## Tst, Sulfurtransferase, Cricetulus griseus

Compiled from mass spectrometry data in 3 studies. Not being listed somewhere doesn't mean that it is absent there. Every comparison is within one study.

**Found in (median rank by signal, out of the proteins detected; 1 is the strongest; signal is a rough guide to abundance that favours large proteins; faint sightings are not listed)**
  CHO-K1 cells — rank 470 of 910 (1 study)
  CHO cells — rank 600 of 1100 (1 study)
  V79 cells — rank 1500 of 2200 (1 study)